Title: Carnosine N-methyltransferase (SPBC1778.07), Schizosaccharomyces pombe

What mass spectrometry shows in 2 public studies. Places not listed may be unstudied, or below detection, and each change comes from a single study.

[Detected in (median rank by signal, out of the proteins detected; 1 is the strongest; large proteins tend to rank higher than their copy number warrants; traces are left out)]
- cultured cells: rank 2200 of 3600 (1 study)

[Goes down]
- Schizosaccharomyces pombe whole-cell lysates; phosphate-free medium for 8 h vs before starvation: 1.5x
- Schizosaccharomyces pombe whole-cell lysates; phosphate-free medium for 12 h vs before starvation: 1.6x
- Schizosaccharomyces pombe whole-cell lysates; phosphate-free medium for 24 h vs before starvation: 2.2x